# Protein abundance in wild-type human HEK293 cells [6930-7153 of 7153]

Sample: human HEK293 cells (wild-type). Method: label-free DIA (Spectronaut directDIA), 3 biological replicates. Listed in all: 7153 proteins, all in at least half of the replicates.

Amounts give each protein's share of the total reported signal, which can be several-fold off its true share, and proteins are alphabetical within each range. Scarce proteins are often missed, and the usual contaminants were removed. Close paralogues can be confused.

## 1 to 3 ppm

| gene | name |
| --- | --- |
| ABCD4 | Lysosomal cobalamin transporter ABCD4 |
| ACAD10 | Acyl-CoA dehydrogenase family member 10 |
| ADGRA3 | Adhesion G protein-coupled receptor A3 |
| ADGRL3 | Adhesion G protein-coupled receptor L3 |
| ANKIB1 | Ankyrin repeat and IBR domain-containing protein 1 |
| ANKRD36C | Ankyrin repeat domain-containing protein 36C |
| AP4B1 | AP-4 complex subunit beta-1 |
| AP5B1 | AP-5 complex subunit beta-1 |
| AP5Z1 | AP-5 complex subunit zeta-1 |
| ARMC5 | Armadillo repeat-containing protein 5 |
| ASH1L | Histone-lysine N-methyltransferase ASH1L |
| BAG1 | BAG family molecular chaperone regulator 1 |
| BCL2 | Apoptosis regulator Bcl-2 |
| BEND7 | BEN domain-containing protein 7 |
| C9orf40 | Uncharacterized protein C9orf40 |
| CAPG | Macrophage-capping protein |
| CARMIL2 | Capping protein, Arp2/3 and myosin-I linker protein 2 |
| CCDC126 | Coiled-coil domain-containing protein 126 |
| CCNE1 | G1/S-specific cyclin-E1 |
| CCNT2 | Cyclin-T2 |
| CDK19 | Cyclin-dependent kinase 19 |
| CDR2L | Cerebellar degeneration-related protein 2-like |
| CELSR1 | Cadherin EGF LAG seven-pass G-type receptor 1 |
| CENPI | Centromere protein I |
| CEP68 | Centrosomal protein of 68 kDa |
| CEP72 | Centrosomal protein of 72 kDa |
| CLYBL | Citramalyl-CoA lyase, mitochondrial |
| CXXC1 | CXXC-type zinc finger protein 1 |
| CYB5D2 | Neuferricin |
| DAPK1 | Death-associated protein kinase 1 |
| DECR2 | Peroxisomal 2,4-dienoyl-CoA reductase [(3E)-enoyl-CoA-producing] |
| DEPDC1 | DEP domain-containing protein 1A |
| DEPDC1B | DEP domain-containing protein 1B |
| DHRS1 | Dehydrogenase/reductase SDR family member 1 |
| DHX32 | Putative pre-mRNA-splicing factor ATP-dependent RNA helicase DHX32 |
| DOCK8 | Dedicator of cytokinesis protein 8 |
| DRAM2 | DNA damage-regulated autophagy modulator protein 2 |
| E4F1 | Transcription factor E4F1 |
| EP400P1 | Putative EP400-like protein |
| EPC1 | Enhancer of polycomb homolog 1 |
| ERCC5 | DNA excision repair protein ERCC-5 |
| EVI5 | Ecotropic viral integration site 5 protein homolog |
| FAAH | Fatty-acid amide hydrolase 1 |
| FAM118A | Protein FAM118A |
| FAM210B | Protein FAM210B, mitochondrial |
| FANCE | Fanconi anemia group E protein |
| FER | Tyrosine-protein kinase Fer |
| FGFR1 | Fibroblast growth factor receptor 1 |
| FOXP1 | Forkhead box protein P1 |
| FRMD8 | FERM domain-containing protein 8 |
| FXYD5 | FXYD domain-containing ion transport regulator 5 |
| FZD1 | Frizzled-1 |
| FZD3 | Frizzled-3 |
| GALNT14 | Polypeptide N-acetylgalactosaminyltransferase 14 |
| GALNT16 | Polypeptide N-acetylgalactosaminyltransferase 16 |
| GALNT4 | Polypeptide N-acetylgalactosaminyltransferase 4 |
| GBA2 | Non-lysosomal glucosylceramidase |
| GID4 | Glucose-induced degradation protein 4 homolog |
| GMPR | GMP reductase 1 |
| GPR50 | Melatonin-related receptor |
| GPRIN3 | G protein-regulated inducer of neurite outgrowth 3 |
| GRK4 | G protein-coupled receptor kinase 4 |
| HDAC4 | Histone deacetylase 4 |
| HDAC5 | Histone deacetylase 5 |
| HIVEP2 | Transcription factor HIVEP2 |
| HOMER3 | Homer protein homolog 3 |
| HOXD11 | Homeobox protein Hox-D11 |
| HPS3 | BLOC-2 complex member HPS3 |
| HPS5 | BLOC-2 complex member HPS5 |
| HYCC2 | Hyccin 2 |
| IBTK | Inhibitor of Bruton tyrosine kinase |
| ICE2 | Little elongation complex subunit 2 |
| IFRD1 | Interferon-related developmental regulator 1 |
| IL1RAP | Interleukin-1 receptor accessory protein |
| ITGA3 | Integrin alpha-3 |
| JMJD1C | Probable JmjC domain-containing histone demethylation protein 2C |
| KDM4B | Lysine-specific demethylase 4B |
| KDM5B | Lysine-specific demethylase 5B |
| KIF15 | Kinesin-like protein KIF15 |
| KLF12 | Krueppel-like factor 12 |
| KMT5C | Histone-lysine N-methyltransferase KMT5C |
| LRP12 | Low-density lipoprotein receptor-related protein 12 |
| LTBP1 | Latent-transforming growth factor beta-binding protein 1 |
| LZTR1 | Leucine-zipper-like transcriptional regulator 1 |
| MAN2C1 | Alpha-mannosidase 2C1 |
| MAP3K21 | Mitogen-activated protein kinase kinase kinase 21 |
| MAPK7 | Mitogen-activated protein kinase 7 |
| MEF2A | Myocyte-specific enhancer factor 2A |
| METAP1D | Methionine aminopeptidase 1D, mitochondrial |
| MGARP | Protein MGARP |
| MIB2 | E3 ubiquitin-protein ligase MIB2 |
| MICAL2 | [F-actin]-monooxygenase MICAL2 |
| MLLT3 | Protein AF-9 |
| MLX | Max-like protein X |
| MOCOS | Molybdenum cofactor sulfurase |
| MOSPD1 | Motile sperm domain-containing protein 1 |
| MPZL2 | Myelin protein zero-like protein 2 |
| MTBP | Mdm2-binding protein |
| MTM1 | Myotubularin |
| NCOA2 | Nuclear receptor coactivator 2 |
| NEK3 | Serine/threonine-protein kinase Nek3 |
| NEU3 | Sialidase-3 |
| NOTCH3 | Neurogenic locus notch homolog protein 3 |
| NYNRIN | Protein NYNRIN |
| ODF2 | Outer dense fiber protein 2 |
| PACS2 | Phosphofurin acidic cluster sorting protein 2 |
| PAIP2B | Polyadenylate-binding protein-interacting protein 2B |
| PALB2 | Partner and localizer of BRCA2 |
| PARP4 | Protein mono-ADP-ribosyltransferase PARP4 |
| PEX11G | Peroxisomal membrane protein 11C |
| PEX26 | Peroxisome assembly protein 26 |
| PGAP1 | GPI inositol-deacylase |
| PGAP4 | GPI-N-acetylgalactosamine transferase PGAP4 |
| PIK3CA | Phosphatidylinositol 4,5-bisphosphate 3-kinase catalytic subunit alpha isoform |
| PLD2 | Phospholipase D2 |
| PLXNA3 | Plexin-A3 |
| POC5 | Centrosomal protein POC5 |
| PROM1 | Prominin-1 |
| PSRC1 | Proline/serine-rich coiled-coil protein 1 |
| PTPN3 | Tyrosine-protein phosphatase non-receptor type 3 |
| PTPRU | Receptor-type tyrosine-protein phosphatase U |
| PXDC1 | PX domain-containing protein 1 |
| RAD54B | DNA repair and recombination protein RAD54B |
| REPIN1 | DNA-binding protein REPIN1 |
| RFXANK | DNA-binding protein RFXANK |
| RIC1 | Guanine nucleotide exchange factor subunit RIC1 |
| RMI1 | RecQ-mediated genome instability protein 1 |
| RNASEL | 2-5A-dependent ribonuclease |
| RNF168 | E3 ubiquitin-protein ligase RNF168 |
| RNF170 | E3 ubiquitin-protein ligase RNF170 |
| RYBP | RING1 and YY1-binding protein |
| S100A12 | Protein S100-A12 |
| SCYL3 | Protein-associating with the carboxyl-terminal domain of ezrin |
| SECISBP2L | Selenocysteine insertion sequence-binding protein 2-like |
| SELENOK | Selenoprotein K |
| SENP5 | Sentrin-specific protease 5 |
| SENP7 | Sentrin-specific protease 7 |
| SEPTIN5 | Septin-5 |
| SESTD1 | SEC14 domain and spectrin repeat-containing protein 1 |
| SETX | Probable helicase senataxin |
| SHROOM2 | Protein Shroom2 |
| SIAE | Sialate O-acetylesterase |
| SLC25A16 | Solute carrier family 25 member 16 |
| SLC26A11 | Sodium-independent sulfate anion transporter |
| SLC29A2 | Equilibrative nucleoside transporter 2 |
| SLCO4C1 | Solute carrier organic anion transporter family member 4C1 |
| SLF2 | SMC5-SMC6 complex localization factor protein 2 |
| SMIM1 | Small integral membrane protein 1 |
| SMOC1 | SPARC-related modular calcium-binding protein 1 |
| SMUG1 | Single-strand selective monofunctional uracil DNA glycosylase |
| SNAPC3 | snRNA-activating protein complex subunit 3 |
| SNX25 | Sorting nexin-25 |
| SNX8 | Sorting nexin-8 |
| SP110 | Sp110 nuclear body protein |
| SRGAP1 | SLIT-ROBO Rho GTPase-activating protein 1 |
| STARD3 | StAR-related lipid transfer protein 3 |
| STK17B | Serine/threonine-protein kinase 17B |
| STK33 | Serine/threonine-protein kinase 33 |
| SYN2 | Synapsin-2 |
| TAF13 | Transcription initiation factor TFIID subunit 13 |
| TBC1D22B | TBC1 domain family member 22B |
| TBCK | TBC domain-containing protein kinase-like protein |
| TBX2 | T-box transcription factor TBX2 |
| TCEAL1 | Transcription elongation factor A protein-like 1 |
| TFEB | Transcription factor EB |
| TFPT | TCF3 fusion partner |
| TINF2 | TERF1-interacting nuclear factor 2 |
| TPST1 | Protein-tyrosine sulfotransferase 1 |
| TPST2 | Protein-tyrosine sulfotransferase 2 |
| TRIM37 | E3 ubiquitin-protein ligase TRIM37 |
| TRIM5 | Tripartite motif-containing protein 5 |
| TRIM56 | E3 ubiquitin-protein ligase TRIM56 |
| TRPM7 | Transient receptor potential cation channel subfamily M member 7 |
| TSPAN33 | Tetraspanin-33 |
| TUT1 | Speckle targeted PIP5K1A-regulated poly(A) polymerase |
| UBASH3B | Ubiquitin-associated and SH3 domain-containing protein B |
| UBE2F | NEDD8-conjugating enzyme UBE2F |
| UBXN2B | UBX domain-containing protein 2B |
| UMAD1 | UBAP1-MVB12-associated (UMA)-domain containing protein 1 |
| WASF3 | Actin-binding protein WASF3 |
| WDR35 | WD repeat-containing protein 35 |
| YAF2 | YY1-associated factor 2 |
| ZFP30 | Zinc finger protein 30 homolog |
| ZFYVE27 | Protrudin |
| ZKSCAN1 | Zinc finger protein with KRAB and SCAN domains 1 |
| ZNF234 | Zinc finger protein 234 |
| ZNF316 | Zinc finger protein 316 |
| ZNF483 | Zinc finger protein 483 |
| ZNF536 | Zinc finger protein 536 |
| ZNF780A | Zinc finger protein 780A |

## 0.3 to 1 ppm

| gene name | name |
| --- | --- |
| APBB2 | Amyloid beta precursor protein binding family B member 2 |
| CASP8AP2 | CASP8-associated protein 2 |
| CBFA2T2 | Protein CBFA2T2 |
| CEP120 | Centrosomal protein of 120 kDa |
| CNK3/IPCEF1/CNKSR3 | CNK3/IPCEF1 fusion protein |
| COP1 | E3 ubiquitin-protein ligase COP1 |
| CPEB4 | Cytoplasmic polyadenylation element-binding protein 4 |
| CXCR4 | C-X-C chemokine receptor type 4 |
| DZIP1 | Cilium assembly protein DZIP1 |
| FHIP2B | FHF complex subunit HOOK-interacting protein 2B |
| GAS2L3 | GAS2-like protein 3 |
| INPP4B | Inositol polyphosphate 4-phosphatase type II |
| KCTD10 | BTB/POZ domain-containing adapter for CUL3-mediated RhoA degradation protein 3 |
| KDELR2 | ER lumen protein-retaining receptor 2 |
| MARK4 | MAP/microtubule affinity-regulating kinase 4 |
| MUS81 | Structure-specific endonuclease subunit MUS81 |
| NET1 | Neuroepithelial cell-transforming gene 1 protein |
| POLI | DNA polymerase iota |
| RASEF | Ras and EF-hand domain-containing protein |
| RPP25 | Ribonuclease P protein subunit p25 |
| SEMA4D | Semaphorin-4D |
| SLC35F5 | Solute carrier family 35 member F5 |
| SLC36A1 | Proton-coupled amino acid transporter 1 |
| SLC7A11 | Cystine/glutamate transporter |
| SOX11 | Transcription factor SOX-11 |
| STC2 | Stanniocalcin-2 |
| TJP3 | Tight junction protein ZO-3 |
| TMEM260 | Protein O-mannosyl-transferase TMEM260 |
| ZNF184 | Zinc finger protein 184 |
| ZNF217 | Zinc finger protein 217 |
| ZNF275 | Zinc finger protein 275 |
| ZNF567 | Zinc finger protein 567 |
| ZNF850 | Zinc finger protein 850 |
| ZUP1 | Zinc finger-containing ubiquitin peptidase 1 |